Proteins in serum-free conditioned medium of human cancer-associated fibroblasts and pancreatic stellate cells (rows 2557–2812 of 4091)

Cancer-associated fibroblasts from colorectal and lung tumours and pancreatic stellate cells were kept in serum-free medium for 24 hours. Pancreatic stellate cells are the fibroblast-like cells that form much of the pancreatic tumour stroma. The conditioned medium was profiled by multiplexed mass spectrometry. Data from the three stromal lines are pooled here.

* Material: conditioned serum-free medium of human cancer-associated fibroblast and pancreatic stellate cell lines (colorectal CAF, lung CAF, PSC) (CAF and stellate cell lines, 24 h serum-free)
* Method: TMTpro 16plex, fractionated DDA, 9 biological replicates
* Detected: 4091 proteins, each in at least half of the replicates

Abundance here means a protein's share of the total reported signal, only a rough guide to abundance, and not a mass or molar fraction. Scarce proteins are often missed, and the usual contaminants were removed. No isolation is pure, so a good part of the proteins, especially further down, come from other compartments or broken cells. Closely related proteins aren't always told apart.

TIMM8B (Mitochondrial import inner membrane translocase subunit Tim8 B) [Q9Y5J9]: 48 ppm, known location: mitochondrion; UBE2A (Ubiquitin-conjugating enzyme E2 A) [P49459]: 48 ppm, known location: late endosome and lysosome; KRI1 (Protein KRI1 homolog) [Q8N9T8]: 48 ppm; TNFRSF8 (Tumor necrosis factor receptor superfamily member 8) [P28908]: 48 ppm, known location: cell membrane and cytoplasm; PSMF1 (Proteasome inhibitor PI31 subunit) [Q92530]: 48 ppm, known location: cytoplasm and endoplasmic reticulum; SARG (Specifically androgen-regulated gene protein) [Q9BW04]: 48 ppm, known location: cytoplasm; GALE (UDP-glucose 4-epimerase) [Q14376]: 48 ppm; H6PD (GDH/6PGL endoplasmic bifunctional protein) [O95479]: 48 ppm, known location: endoplasmic reticulum; ZNF622 (Cytoplasmic 60S subunit biogenesis factor ZNF622) [Q969S3]: 47 ppm, known location: cytoplasm and nucleus; NPTX2 (Neuronal pentraxin-2) [P47972]: 47 ppm, known location: secreted; THOC3 (THO complex subunit 3) [Q96J01]: 47 ppm, known location: nucleus; NDUFAF2 (NADH dehydrogenase [ubiquinone] 1 alpha subcomplex assembly factor 2) [Q8N183]: 47 ppm, known location: mitochondrion; L1RE1 (LINE-1 retrotransposable element ORF1 protein) [Q9UN81]: 47 ppm, known location: nucleus and nucleolus; DHPS (Deoxyhypusine synthase) [P49366]: 47 ppm.
H1-10 (Histone H1.10) [Q92522]: 47 ppm, known location: nucleus and chromosome; PTGES2 (Prostaglandin E synthase 2) [Q9H7Z7]: 47 ppm, known location: Golgi and cytoplasm; ARSA (Arylsulfatase A) [P15289]: 47 ppm, known location: endoplasmic reticulum and lysosome; TMEM106B (Transmembrane protein 106B) [Q9NUM4]: 47 ppm, known location: late endosome membrane and lysosome; LSM4 (U6 snRNA-associated Sm-like protein LSm4) [Q9Y4Z0]: 47 ppm, known location: nucleus; CDCA3 (Cell division cycle-associated protein 3) [Q99618]: 47 ppm, known location: cytoplasm and cytosol; STAM2 (Signal transducing adapter molecule 2) [O75886]: 47 ppm, known location: cytoplasm and early endosome membrane; AGO2 (Protein argonaute-2) [Q9UKV8]: 47 ppm, known location: cytoplasm and p-body; LRP8 (Low-density lipoprotein receptor-related protein 8) [Q14114]: 47 ppm, known location: cell membrane and secreted; RCOR1 (REST corepressor 1) [Q9UKL0]: 47 ppm, known location: nucleus; RAB3GAP1 (Rab3 GTPase-activating protein catalytic subunit) [Q15042]: 47 ppm, known location: cytoplasm and endoplasmic reticulum; MGAT4B (Alpha-1,3-mannosyl-glycoprotein 4-beta-N-acetylglucosaminyltransferase B) [Q9UQ53]: 46 ppm, known location: Golgi; PELP1 (Proline-, glutamic acid- and leucine-rich protein 1) [Q8IZL8]: 46 ppm, known location: nucleus and nucleolus; PDZD11 (PDZ domain-containing protein 11) [Q5EBL8]: 46 ppm, known location: secreted and cytoplasm.
RHEB (GTP-binding protein Rheb) [Q15382]: 46 ppm, known location: endomembrane system and lysosome; LSM5 (U6 snRNA-associated Sm-like protein LSm5) [Q9Y4Y9]: 46 ppm, known location: nucleus; IVL (Involucrin) [P07476]: 46 ppm, known location: cytoplasm; CASP8 (Caspase-8) [Q14790]: 46 ppm, known location: cytoplasm and nucleus; QPCT (Glutaminyl-peptide cyclotransferase) [Q16769]: 46 ppm, known location: secreted; RB1 (Retinoblastoma-associated protein) [P06400]: 46 ppm, known location: nucleus and cytoplasm; HDGFL3 (Hepatoma-derived growth factor-related protein 3) [Q9Y3E1]: 46 ppm, known location: nucleus; AKT1S1 (Proline-rich AKT1 substrate 1) [Q96B36]: 46 ppm, known location: cytoplasm and cytosol; DUSP23 (Dual specificity protein phosphatase 23) [Q9BVJ7]: 46 ppm, known location: cytoplasm and cytosol; DBR1 (Lariat debranching enzyme) [Q9UK59]: 46 ppm, known location: nucleus; FURIN (Furin) [P09958]: 46 ppm, known location: Golgi and cell membrane; EIF2AK2 (Interferon-induced, double-stranded RNA-activated protein kinase) [P19525]: 46 ppm, known location: cytoplasm and nucleus; LANCL2 (LanC-like protein 2) [Q9NS86]: 45 ppm, known location: nucleus and cytoplasm; UPP1 (Uridine phosphorylase 1) [Q16831]: 45 ppm.
RGS10 (Regulator of G-protein signaling 10) [O43665]: 45 ppm, known location: cytoplasm and cytosol; NPTXR (Neuronal pentraxin receptor) [O95502]: 45 ppm, known location: membrane; PPP1R14B (Protein phosphatase 1 regulatory subunit 14B) [Q96C90]: 45 ppm, known location: cytoplasm; ERVMER34-1 (Endogenous retroviral envelope protein HEMO) [Q9H9K5]: 45 ppm, known location: cell membrane and secreted; GTF2E1 (General transcription factor IIE subunit 1) [P29083]: 45 ppm, known location: nucleus; GALK1 (Galactokinase) [P51570]: 45 ppm; SCYL2 (SCY1-like protein 2) [Q6P3W7]: 45 ppm, known location: cytoplasmic vesicle and clathrin-coated vesicle; MTR (Methionine synthase) [Q99707]: 45 ppm, known location: cytoplasm; PHLDB2 (Pleckstrin homology-like domain family B member 2) [Q86SQ0]: 45 ppm, known location: cytoplasm and cell cortex; POLR1B (DNA-directed RNA polymerase I subunit RPA2) [Q9H9Y6]: 45 ppm, known location: nucleus and nucleolus; UBE2S (Ubiquitin-conjugating enzyme E2 S) [Q16763]: 45 ppm; CCDC43 (Coiled-coil domain-containing protein 43) [Q96MW1]: 45 ppm; ATP1B1 (Sodium/potassium-transporting ATPase subunit beta-1) [P05026]: 45 ppm, known location: cell membrane and apical cell membrane; AP3M1 (AP-3 complex subunit mu-1) [Q9Y2T2]: 45 ppm, known location: Golgi and cytoplasmic vesicle membrane.
MRPL49 (Large ribosomal subunit protein mL49) [Q13405]: 45 ppm, known location: mitochondrion; EREG (Proepiregulin) [O14944]: 45 ppm, known location: secreted and extracellular space; TRMT1 (tRNA (guanine(26)-N(2))-dimethyltransferase) [Q9NXH9]: 45 ppm, known location: mitochondrion and nucleus; CFI (Complement factor I) [P05156]: 45 ppm, known location: secreted and extracellular space; EPHB4 (Ephrin type-B receptor 4) [P54760]: 45 ppm, known location: cell membrane; VAMP3 (Vesicle-associated membrane protein 3) [Q15836]: 45 ppm, known location: early endosome membrane and recycling endosome membrane; PHAX (Phosphorylated adapter RNA export protein) [Q9H814]: 45 ppm, known location: nucleus and nucleoplasm; NCSTN (Nicastrin) [Q92542]: 45 ppm, known location: membrane and cytoplasmic vesicle membrane; ARHGEF7 (Rho guanine nucleotide exchange factor 7) [Q14155]: 44 ppm, known location: cell junction and focal adhesion; FAS (Tumor necrosis factor receptor superfamily member 6) [P25445]: 44 ppm, known location: cell membrane and membrane raft; USP8 (Ubiquitin carboxyl-terminal hydrolase 8) [P40818]: 44 ppm, known location: cytoplasm and nucleus; NDUFS4 (NADH dehydrogenase [ubiquinone] iron-sulfur protein 4, mitochondrial) [O43181]: 44 ppm, known location: mitochondrion; PPP4R1 (Serine/threonine-protein phosphatase 4 regulatory subunit 1) [Q8TF05]: 44 ppm; CNPY3 (Protein canopy homolog 3) [Q9BT09]: 44 ppm, known location: endoplasmic reticulum.
RNF113A (E3 ubiquitin-protein ligase RNF113A) [O15541]: 44 ppm, known location: nucleus; SUMO4 (Small ubiquitin-related modifier 4) [Q6EEV6]: 44 ppm; CD47 (Leukocyte surface antigen CD47) [Q08722]: 44 ppm, known location: cell membrane; PPM1B (Protein phosphatase 1B) [O75688]: 44 ppm, known location: cytoplasm and cytosol; ETHE1 (Persulfide dioxygenase ETHE1, mitochondrial) [O95571]: 44 ppm, known location: cytoplasm and nucleus; ABRAXAS2 (BRISC complex subunit Abraxas 2) [Q15018]: 44 ppm, known location: cytoplasm and nucleus; RABEP1 (Rab GTPase-binding effector protein 1) [Q15276]: 44 ppm, known location: cytoplasm and early endosome; PHB1 (Prohibitin 1) [P35232]: 44 ppm, known location: mitochondrion and nucleus; IGF2BP1 (Insulin-like growth factor 2 mRNA-binding protein 1) [Q9NZI8]: 44 ppm, known location: nucleus and cytoplasm; GABARAPL2 (Gamma-aminobutyric acid receptor-associated protein-like 2) [P60520]: 44 ppm, known location: cytoplasmic vesicle and autophagosome; JMJD6 (Bifunctional arginine demethylase and lysyl-hydroxylase JMJD6) [Q6NYC1]: 44 ppm, known location: nucleus and nucleoplasm; SH3PXD2B (SH3 and PX domain-containing protein 2B) [A1X283]: 44 ppm, known location: cytoplasm and cell projection; NOC3L (Nucleolar complex protein 3 homolog) [Q8WTT2]: 44 ppm, known location: nucleus and nucleolus; PRKAA1 (5'-AMP-activated protein kinase catalytic subunit alpha-1) [Q13131]: 44 ppm, known location: cytoplasm and nucleus.
IKBKG (NF-kappa-B essential modulator) [Q9Y6K9]: 43 ppm, known location: cytoplasm and nucleus; DDX47 (Probable ATP-dependent RNA helicase DDX47) [Q9H0S4]: 43 ppm, known location: nucleus and nucleolus; HTRA2 (Serine protease HTRA2, mitochondrial) [O43464]: 43 ppm, known location: mitochondrion and endoplasmic reticulum; DRG2 (Developmentally-regulated GTP-binding protein 2) [P55039]: 43 ppm, known location: nucleus and cytoplasm; CDC27 (Cell division cycle protein 27 homolog) [P30260]: 43 ppm, known location: nucleus and cytoplasm; PDHA1 (Pyruvate dehydrogenase E1 component subunit alpha, somatic form, mitochondrial) [P08559]: 43 ppm, known location: mitochondrion; BMP4 (Bone morphogenetic protein 4) [P12644]: 43 ppm, known location: secreted and extracellular space; SNX27 (Sorting nexin-27) [Q96L92]: 43 ppm, known location: early endosome membrane and cytoplasm; NPM3 (Nucleoplasmin-3) [O75607]: 43 ppm, known location: nucleus and nucleolus; PRKCSH (Glucosidase 2 subunit beta) [P14314]: 43 ppm, known location: endoplasmic reticulum; B3GAT3 (Galactosylgalactosylxylosylprotein 3-beta-glucuronosyltransferase 3) [O94766]: 43 ppm, known location: Golgi; MPZL1 (Myelin protein zero-like protein 1) [O95297]: 43 ppm, known location: membrane; RNASEH2A (Ribonuclease H2 subunit A) [O75792]: 43 ppm, known location: nucleus; ARG1 (Arginase-1) [P05089]: 43 ppm, known location: cytoplasm and cytoplasmic granule.
DCBLD1 (Discoidin, CUB and LCCL domain-containing protein 1) [Q8N8Z6]: 43 ppm, known location: membrane; ACTBL2 (Beta-actin-like protein 2) [Q562R1]: 43 ppm, known location: cytoplasm and cytoskeleton; MAP4K4 (Mitogen-activated protein kinase kinase kinase kinase 4) [O95819]: 43 ppm, known location: cytoplasm; EVPL (Envoplakin) [Q92817]: 43 ppm, known location: cell junction and desmosome; WASL (Actin nucleation-promoting factor WASL) [O00401]: 43 ppm, known location: cytoplasm and cytoskeleton; PDHB (Pyruvate dehydrogenase E1 component subunit beta, mitochondrial) [P11177]: 43 ppm, known location: mitochondrion; PPP1R9B (Neurabin-2) [Q96SB3]: 43 ppm, known location: cytoplasm and cytoskeleton; CTPS2 (CTP synthase 2) [Q9NRF8]: 43 ppm; AAK1 (AP2-associated protein kinase 1) [Q2M2I8]: 43 ppm, known location: cell membrane and membrane; NUDT3 (Diphosphoinositol polyphosphate phosphohydrolase 1) [O95989]: 42 ppm, known location: cytoplasm and nucleus; IRF2BP2 (Interferon regulatory factor 2-binding protein 2) [Q7Z5L9]: 42 ppm, known location: cytoplasm and nucleus; TACC1 (Transforming acidic coiled-coil-containing protein 1) [O75410]: 42 ppm, known location: cytoplasm and nucleus; ADH1C (Alcohol dehydrogenase 1C) [P00326]: 42 ppm, known location: cytoplasm; GNA11 (Guanine nucleotide-binding protein subunit alpha-11) [P29992]: 42 ppm, known location: cell membrane and cytoplasm.
TRAF2 (TNF receptor-associated factor 2) [Q12933]: 42 ppm, known location: cytoplasm; LTV1 (Protein LTV1 homolog) [Q96GA3]: 42 ppm, known location: cytoplasm; OSBPL8 (Oxysterol-binding protein-related protein 8) [Q9BZF1]: 42 ppm, known location: endoplasmic reticulum and nucleus; NUMB (Protein numb homolog) [P49757]: 42 ppm, known location: cell membrane and endosome membrane; IFI30 (Gamma-interferon-inducible lysosomal thiol reductase) [P13284]: 42 ppm, known location: secreted and lysosome; H2AX (Histone H2AX) [P16104]: 42 ppm, known location: nucleus and chromosome; RBM27 (RNA-binding protein 27) [Q9P2N5]: 42 ppm, known location: cytoplasm and nucleus; THY1 (Thy-1 membrane glycoprotein) [P04216]: 42 ppm, known location: cell membrane; RABGGTB (Geranylgeranyl transferase type-2 subunit beta) [P53611]: 42 ppm; LYPLAL1 (Lysophospholipase-like protein 1) [Q5VWZ2]: 42 ppm, known location: cytoplasm and cytosol; ZW10 (Centromere/kinetochore protein zw10 homolog) [O43264]: 42 ppm, known location: cytoplasm and endoplasmic reticulum; UPF2 (Regulator of nonsense transcripts 2) [Q9HAU5]: 42 ppm, known location: cytoplasm and perinuclear region; RBM33 (RNA-binding protein 33) [Q96EV2]: 42 ppm, known location: nucleus and cytoplasm; B4GALT3 (Beta-1,4-galactosyltransferase 3) [O60512]: 42 ppm, known location: Golgi.
SUGP1 (SURP and G-patch domain-containing protein 1) [Q8IWZ8]: 42 ppm, known location: nucleus; TRIM16 (Tripartite motif-containing protein 16) [O95361]: 42 ppm, known location: cytoplasm; SDAD1 (Protein SDA1 homolog) [Q9NVU7]: 42 ppm, known location: nucleus and nucleolus; GPATCH4 (G patch domain-containing protein 4) [Q5T3I0]: 42 ppm; SNX5 (Sorting nexin-5) [Q9Y5X3]: 42 ppm, known location: endosome and early endosome; SAMD9 (Sterile alpha motif domain-containing protein 9) [Q5K651]: 42 ppm, known location: cytoplasm; SMPDL3A (Cyclic GMP-AMP phosphodiesterase SMPDL3A) [Q92484]: 42 ppm, known location: secreted; AARSD1 (Alanyl-tRNA editing protein Aarsd1) [Q9BTE6]: 42 ppm, known location: cytoplasm; DCK (Deoxycytidine kinase) [P27707]: 42 ppm, known location: nucleus; YIPF3 (Protein YIPF3) [Q9GZM5]: 42 ppm, known location: cell membrane and cytoplasm; CD63 (CD63 antigen) [P08962]: 42 ppm, known location: cell membrane and lysosome; DCAF1 (DDB1- and CUL4-associated factor 1) [Q9Y4B6]: 41 ppm, known location: cytoplasm and nucleus; ZMYND8 (MYND-type zinc finger-containing chromatin reader ZMYND8) [Q9ULU4]: 41 ppm, known location: nucleus and chromosome; PCDH7 (Protocadherin-7) [O60245]: 41 ppm, known location: cell membrane.
CST2 (Cystatin-SA) [P09228]: 41 ppm, known location: secreted; CASC3 (Protein CASC3) [O15234]: 41 ppm, known location: cytoplasm and perinuclear region; ANGPT1 (Angiopoietin-1) [Q15389]: 41 ppm, known location: secreted; TXNRD2 (Thioredoxin reductase 2, mitochondrial) [Q9NNW7]: 41 ppm, known location: mitochondrion; IFT27 (Intraflagellar transport protein 27 homolog) [Q9BW83]: 41 ppm, known location: cell projection and cilium; TERF2 (Telomeric repeat-binding factor 2) [Q15554]: 41 ppm, known location: nucleus and chromosome; OCIAD1 (OCIA domain-containing protein 1) [Q9NX40]: 41 ppm, known location: endosome; OGDH (2-oxoglutarate dehydrogenase complex component E1) [Q02218]: 41 ppm, known location: mitochondrion and nucleus; ADNP (Activity-dependent neuroprotector homeobox protein) [Q9H2P0]: 41 ppm, known location: nucleus and chromosome; DAB2 (Disabled homolog 2) [P98082]: 41 ppm, known location: cytoplasm and cytoplasmic vesicle; MPHOSPH6 (M-phase phosphoprotein 6) [Q99547]: 41 ppm, known location: nucleus and nucleolus; LETM1 (Mitochondrial proton/calcium exchanger protein) [O95202]: 41 ppm, known location: mitochondrion; NIP7 (60S ribosome subunit biogenesis protein NIP7 homolog) [Q9Y221]: 41 ppm, known location: nucleus and nucleolus; PUM1 (Pumilio homolog 1) [Q14671]: 41 ppm, known location: cytoplasm and p-body.
RAP2B (Ras-related protein Rap-2b) [P61225]: 41 ppm, known location: recycling endosome membrane; MICALL1 (MICAL-like protein 1) [Q8N3F8]: 41 ppm, known location: recycling endosome membrane and late endosome membrane; ANXA8L1 (Annexin A8-like protein 1) [Q5VT79]: 40 ppm; GTF3C4 (General transcription factor 3C polypeptide 4) [Q9UKN8]: 40 ppm, known location: nucleus; ANG (Angiogenin) [P03950]: 40 ppm, known location: secreted and nucleus; ANKFY1 (Rabankyrin-5) [Q9P2R3]: 40 ppm, known location: cytoplasm and endosome membrane; IGFBPL1 (Insulin-like growth factor-binding protein-like 1) [Q8WX77]: 40 ppm, known location: secreted; EIF2B5 (Translation initiation factor eIF2B subunit epsilon) [Q13144]: 40 ppm, known location: cytoplasm and cytosol; NHP2 (H/ACA ribonucleoprotein complex subunit 2) [Q9NX24]: 40 ppm, known location: nucleus and nucleolus; NCOA5 (Nuclear receptor coactivator 5) [Q9HCD5]: 40 ppm, known location: nucleus; PRPS1 (Ribose-phosphate pyrophosphokinase 1) [P60891]: 40 ppm; AP3S1 (AP-3 complex subunit sigma-1) [Q92572]: 40 ppm, known location: Golgi and cytoplasmic vesicle membrane; SLIRP (SRA stem-loop-interacting RNA-binding protein, mitochondrial) [Q9GZT3]: 40 ppm, known location: mitochondrion and nucleus; RABIF (Guanine nucleotide exchange factor MSS4) [P47224]: 40 ppm.
JUNB (Transcription factor JunB) [P17275]: 40 ppm, known location: nucleus; CLCC1 (Chloride channel CLIC-like protein 1) [Q96S66]: 40 ppm, known location: endoplasmic reticulum; DPY30 (Protein dpy-30 homolog) [Q9C005]: 40 ppm, known location: nucleus and Golgi; RTCA (RNA 3'-terminal phosphate cyclase) [O00442]: 40 ppm, known location: nucleus and nucleoplasm; VPS25 (Vacuolar protein-sorting-associated protein 25) [Q9BRG1]: 40 ppm, known location: cytoplasm and endosome membrane; SAMHD1 (Deoxynucleoside triphosphate triphosphohydrolase SAMHD1) [Q9Y3Z3]: 40 ppm, known location: nucleus and chromosome; PUM3 (Pumilio homolog 3) [Q15397]: 40 ppm, known location: nucleus and nucleolus; PSMG1 (Proteasome assembly chaperone 1) [O95456]: 40 ppm, known location: cytoplasm and endoplasmic reticulum; SUCLG1 (Succinate--CoA ligase [ADP/GDP-forming] subunit alpha, mitochondrial) [P53597]: 40 ppm, known location: mitochondrion; FAT3 (Protocadherin Fat 3) [Q8TDW7]: 40 ppm, known location: membrane; NUP62 (Nuclear pore glycoprotein p62) [P37198]: 40 ppm, known location: nucleus and nuclear pore complex; NOL10 (Nucleolar protein 10) [Q9BSC4]: 40 ppm, known location: nucleus and nucleolus; PAK4 (Serine/threonine-protein kinase PAK 4) [O96013]: 40 ppm, known location: cytoplasm; WDR11 (WD repeat-containing protein 11) [Q9BZH6]: 40 ppm, known location: cytoplasm and cytoskeleton.
MRRF (Ribosome-recycling factor, mitochondrial) [Q96E11]: 40 ppm, known location: mitochondrion; SBNO1 (Protein strawberry notch homolog 1) [A3KN83]: 40 ppm, known location: nucleus; GOLGA5 (Golgin subfamily A member 5) [Q8TBA6]: 39 ppm, known location: Golgi; M6PR (Cation-dependent mannose-6-phosphate receptor) [P20645]: 39 ppm, known location: lysosome; POLR1F (DNA-directed RNA polymerase I subunit RPA43) [Q3B726]: 39 ppm, known location: nucleus and nucleolus; HERC4 (Probable E3 ubiquitin-protein ligase HERC4) [Q5GLZ8]: 39 ppm, known location: cytoplasm and cytosol; TRIP13 (Pachytene checkpoint protein 2 homolog) [Q15645]: 39 ppm; CD58 (Lymphocyte function-associated antigen 3) [P19256]: 39 ppm, known location: cell membrane; CHAMP1 (Chromosome alignment-maintaining phosphoprotein 1) [Q96JM3]: 39 ppm, known location: nucleus and chromosome; AP1M2 (AP-1 complex subunit mu-2) [Q9Y6Q5]: 39 ppm, known location: Golgi and cytoplasmic vesicle; COMMD8 (COMM domain-containing protein 8) [Q9NX08]: 39 ppm, known location: cytoplasm and nucleus; NXF1 (Nuclear RNA export factor 1) [Q9UBU9]: 39 ppm, known location: nucleus and nucleoplasm; SAP18 (Histone deacetylase complex subunit SAP18) [O00422]: 39 ppm, known location: nucleus and cytoplasm; BPNT2 (Golgi-resident adenosine 3',5'-bisphosphate 3'-phosphatase) [Q9NX62]: 39 ppm, known location: Golgi.
TNS3 (Tensin-3) [Q68CZ2]: 39 ppm, known location: cell junction and focal adhesion; CHST3 (Carbohydrate sulfotransferase 3) [Q7LGC8]: 39 ppm, known location: Golgi; RPL26 (Large ribosomal subunit protein uL24) [P61254]: 39 ppm, known location: cytoplasm; NT5C2 (Cytosolic purine 5'-nucleotidase) [P49902]: 39 ppm, known location: cytoplasm and cytosol; LLPH (Protein LLP homolog) [Q9BRT6]: 39 ppm, known location: nucleus and nucleolus; UBE2T (Ubiquitin-conjugating enzyme E2 T) [Q9NPD8]: 39 ppm, known location: nucleus; IPO11 (Importin-11) [Q9UI26]: 39 ppm, known location: cytoplasm and nucleus; PRTFDC1 (Phosphoribosyltransferase domain-containing protein 1) [Q9NRG1]: 39 ppm; CCL5 (C-C motif chemokine 5) [P13501]: 39 ppm, known location: secreted; KLC2 (Kinesin light chain 2) [Q9H0B6]: 39 ppm, known location: cytoplasm and cytoskeleton; CYB5R2 (NADH-cytochrome b5 reductase 2) [Q6BCY4]: 39 ppm; UBR7 (Putative E3 ubiquitin-protein ligase UBR7) [Q8N806]: 39 ppm; DTD1 (D-aminoacyl-tRNA deacylase 1) [Q8TEA8]: 39 ppm, known location: nucleus and cytoplasm; GADD45GIP1 (Large ribosomal subunit protein mL64) [Q8TAE8]: 39 ppm, known location: mitochondrion and nucleus.
PPP1CC (Serine/threonine-protein phosphatase PP1-gamma catalytic subunit) [P36873]: 39 ppm, known location: cytoplasm and nucleus; CHCHD3 (MICOS complex subunit MIC19) [Q9NX63]: 39 ppm, known location: mitochondrion and cytoplasm; TIMM50 (Mitochondrial import inner membrane translocase subunit TIM50) [Q3ZCQ8]: 39 ppm, known location: mitochondrion and nucleus; ECE1 (Endothelin-converting enzyme 1) [P42892]: 39 ppm, known location: cell membrane; RANBP6 (Ran-binding protein 6) [O60518]: 39 ppm, known location: cytoplasm and nucleus; ARHGEF1 (Rho guanine nucleotide exchange factor 1) [Q92888]: 39 ppm, known location: cytoplasm and membrane; STK26 (Serine/threonine-protein kinase 26) [Q9P289]: 39 ppm, known location: cytoplasm and Golgi; EXOSC4 (Exosome complex component RRP41) [Q9NPD3]: 39 ppm, known location: cytoplasm and nucleus; SEMA4C (Semaphorin-4C) [Q9C0C4]: 38 ppm, known location: postsynaptic density membrane and cytoplasmic vesicle; UBA5 (Ubiquitin-like modifier-activating enzyme 5) [Q9GZZ9]: 38 ppm, known location: cytoplasm and nucleus; MXRA7 (Matrix-remodeling-associated protein 7) [P84157]: 38 ppm, known location: membrane; GCHFR (GTP cyclohydrolase 1 feedback regulatory protein) [P30047]: 38 ppm, known location: nucleus and cytoplasm; NIBAN1 (Protein Niban 1) [Q9BZQ8]: 38 ppm, known location: cytoplasm and membrane; NT5C (5'(3')-deoxyribonucleotidase, cytosolic type) [Q8TCD5]: 38 ppm, known location: cytoplasm.
HSP90AA2P (Heat shock protein HSP 90-alpha A2) [Q14568]: 38 ppm, known location: cytoplasm; MEMO1 (Protein MEMO1) [Q9Y316]: 38 ppm; PAK1 (Serine/threonine-protein kinase PAK 1) [Q13153]: 38 ppm, known location: cytoplasm and cell junction; DENND10 (DENN domain-containing protein 10) [Q8TCE6]: 38 ppm, known location: late endosome; AAR2 (Protein AAR2 homolog) [Q9Y312]: 38 ppm; UBE2E1 (Ubiquitin-conjugating enzyme E2 E1) [P51965]: 38 ppm, known location: nucleus; USP11 (Ubiquitin carboxyl-terminal hydrolase 11) [P51784]: 38 ppm, known location: nucleus and cytoplasm; VPS53 (Vacuolar protein sorting-associated protein 53 homolog) [Q5VIR6]: 38 ppm, known location: Golgi and endosome membrane; CFAP20 (Cilia- and flagella-associated protein 20) [Q9Y6A4]: 38 ppm, known location: nucleus and cytoplasm; ITGB5 (Integrin beta-5) [P18084]: 38 ppm, known location: cell membrane; COA4 (Cytochrome c oxidase assembly factor 4 homolog, mitochondrial) [Q9NYJ1]: 38 ppm, known location: mitochondrion; AIDA (Axin interactor, dorsalization-associated protein) [Q96BJ3]: 38 ppm; HSD17B10 (3-hydroxyacyl-CoA dehydrogenase type-2) [Q99714]: 38 ppm, known location: mitochondrion; CST4 (Cystatin-S) [P01036]: 38 ppm, known location: secreted.
PUS1 (Pseudouridylate synthase 1 homolog) [Q9Y606]: 38 ppm, known location: mitochondrion and nucleus; WBP2 (WW domain-binding protein 2) [Q969T9]: 38 ppm, known location: cytoplasm and nucleus; GNB1 (Guanine nucleotide-binding protein G(I)/G(S)/G(T) subunit beta-1) [P62873]: 38 ppm; B3GNT2 (N-acetyllactosaminide beta-1,3-N-acetylglucosaminyltransferase 2) [Q9NY97]: 38 ppm, known location: Golgi; GTF2A2 (Transcription initiation factor IIA subunit 2) [P52657]: 38 ppm, known location: nucleus; GINS4 (DNA replication complex GINS protein SLD5) [Q9BRT9]: 38 ppm, known location: nucleus and chromosome; MLEC (Malectin) [Q14165]: 38 ppm, known location: endoplasmic reticulum; PALS2 (Protein PALS2) [Q9NZW5]: 38 ppm, known location: membrane; TMX1 (Thioredoxin-related transmembrane protein 1) [Q9H3N1]: 38 ppm, known location: endoplasmic reticulum and mitochondrion; HGFAC (Hepatocyte growth factor activator serine protease) [Q04756]: 38 ppm, known location: secreted; HABP2 (Factor VII-activating protease) [Q14520]: 37 ppm, known location: secreted; TBC1D13 (TBC1 domain family member 13) [Q9NVG8]: 37 ppm, known location: membrane and cytoplasm; CDK13 (Cyclin-dependent kinase 13) [Q14004]: 37 ppm, known location: nucleus; SARS2 (Serine--tRNA ligase, mitochondrial) [Q9NP81]: 37 ppm, known location: mitochondrion.
RTF2 (Replication termination factor 2) [Q9BY42]: 37 ppm, known location: chromosome; RHOA (Transforming protein RhoA) [P61586]: 37 ppm, known location: cell membrane and cytoplasm; H2AC20 (Histone H2A type 2-C) [Q16777]: 37 ppm, known location: nucleus and chromosome; SRSF5 (Serine/arginine-rich splicing factor 5) [Q13243]: 37 ppm, known location: nucleus.